**Saccharomyces cerevisiae TIF6 Eukaryotic translation initiation factor 6**

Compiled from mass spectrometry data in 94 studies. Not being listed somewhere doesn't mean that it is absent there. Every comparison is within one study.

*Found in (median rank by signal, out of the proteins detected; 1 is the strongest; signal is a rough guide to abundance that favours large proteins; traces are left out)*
• cultured cells  no. 570 of 2900 (82 studies, middle half 390 to 820)
• colonies  no. 570 of 2500 (1 study)
• meiotic cells  no. 740 of 2600 (1 study)

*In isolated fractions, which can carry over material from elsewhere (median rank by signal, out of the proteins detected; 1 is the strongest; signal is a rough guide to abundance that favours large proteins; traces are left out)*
• cultured cells, 78,000 g pellet  no. 140 of 2800 (1 study)
• cultured cells, 24,000 g pellet  no. 200 of 3400 (1 study)
• cultured cells, 12,000 g pellet  no. 290 of 3600 (1 study)
• cultured cells, nucleus  no. 280 of 3300 (1 study)
• cultured cells, cytosol  no. 270 of 2600 (1 study)
• cultured cells, 6,000 g pellet  no. 340 of 4000 (1 study)
• cultured cells, 1,000 g pellet  no. 350 of 3900 (1 study)
• cultured cells, soluble fraction  no. 300 of 2700 (2 studies, 280 to 330)
• cultured cells, size-exclusion fraction 5 (high molecular weight)  no. 150 of 610 (1 study)
• cultured cells, size-exclusion fraction 6 (high molecular weight)  no. 150 of 580 (1 study)
• cultured cells, insoluble fraction  no. 370 of 3000 (2 studies, 280 to 450)
• cultured cells, monosome fraction F1  no. 230 of 1000 (1 study)
• cultured cells, 3,000 g pellet  no. 470 of 3900 (1 study)
• cultured cells, pellet fraction (high molecular weight complexes)  no. 240 of 830 (1 study)
• cultured cells, ribosomes  no. 450 of 1900 (1 study)
• cultured cells, mitochondria  no. 700 of 2800 (2 studies, 680 to 720)

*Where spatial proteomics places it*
• nucleus  yeast cells

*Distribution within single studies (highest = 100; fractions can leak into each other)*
• fractions of cultured cells: ER membranes, Rtn1 immunoisolation 100, crude membranes 92, whole 55, carbonate-washed membranes 30
• fractions of cultured cells: 100 kDa filter retentate 100, 30 kDa filter retentate 70, 50 kDa filter retentate 41
• fractions of cultured cells: 78,000 g pellet 100, 24,000 g pellet 46, cytosol 43, 1,000 g pellet 37, down to 3,000 g pellet 29

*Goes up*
• Saccharomyces cerevisiae P1 strain colonies grown 4 days on GMA medium | whi2 deletion vs wild type | 1.8x (n=3)
• Saccharomyces cerevisiae P1 strain colonies grown 4 days on GMA medium | psr1 psr2 double deletion vs wild type | 1.9x (n=3)
• Saccharomyces cerevisiae cells | 2 h recovery vs YPE growth, wild type | 1.6x (n=3)
• Saccharomyces cerevisiae yeast cells grown in YPD medium | 3D printed PLA matrix in static culture vs static culture without matrix | 2.4x (n=3)
• Saccharomyces cerevisiae yeast cells grown in YPD medium | shaking vs static culture | 3.8x (n=3)
• clarified lysate of Saccharomyces cerevisiae BY4742 cells from log-phase culture | desiccated and rehydrated soluble fraction vs total lysate | 1.5x (n=3)

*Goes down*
• wild-type Saccharomyces cerevisiae cells grown in SCD medium | tunicamycin (4 h) vs untreated, in rpn4 deletion cells | 1.7x (n=4)
• Saccharomyces cerevisiae cells | 42 °C for 60 min vs 25 °C, Hsf1-depleted Msn2/4-deleted cells | 1.9x (n=3)
• Saccharomyces cerevisiae cells | Hsf1 depletion with Msn2/Msn4 deletion vs wild type, at 37 °C for 60 min | 1.7x (n=3)

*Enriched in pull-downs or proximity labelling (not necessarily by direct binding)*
• TAP pull-downs from Saccharomyces cerevisiae BY4741 cells grown in YPD | Prp43-TAP pull-down vs untagged control pull-down | 6.1x (n=4)
• anti-GFP pull-downs from Saccharomyces cerevisiae cells expressing GFP, induced with galactose for 5 h | GFP-Mrp17 pull-down vs GFP alone | 10x (n=4)
• GFP-Trap pull-downs from baker's yeast cells | Pwp2-GFP pull-down vs GFP alone, both with b2-DHFR clogger induced | quantified only in Pwp2 clogger (n=4)

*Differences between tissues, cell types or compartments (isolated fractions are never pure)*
• high-speed sedimentation fractions of cross-linked lysate of Saccharomyces cerevisiae cells expressing Myc-tagged Tpk3 | pellet vs supernatant fraction, unstressed | 2.3x higher (n=3)

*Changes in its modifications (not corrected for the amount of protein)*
• S231 phosphorylation (Q12522): Saccharomyces cerevisiae cells grown in SD medium | 8 days of starvation vs exponential growth, both untreated | 1.6x higher (n=3)